**Dpy-30L1, Protein dpy-30 homolog, Drosophila melanogaster**

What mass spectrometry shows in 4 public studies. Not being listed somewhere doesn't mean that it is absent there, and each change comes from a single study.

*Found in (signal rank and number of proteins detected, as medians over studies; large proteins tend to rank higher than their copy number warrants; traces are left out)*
• testis	rank 2000 of 5700 (1 study)
• S2R+ cells	rank 2800 of 4200 (1 study)

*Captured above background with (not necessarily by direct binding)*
• anti-dCoREST pull-down vs IgG control [anti-dCoREST pull-downs from nuclear extracts of Drosophila melanogaster S2 cells]: 38× (n=4)
• hangover-FLAG anti-FLAG IP vs untagged control anti-FLAG IP [nuclear extracts of Drosophila S2 cells]: 4.7× (n=3)
• hangover-GFP anti-GFP IP vs untagged control anti-GFP IP [nuclear extracts of Drosophila S2 cells]: 14× (n=3)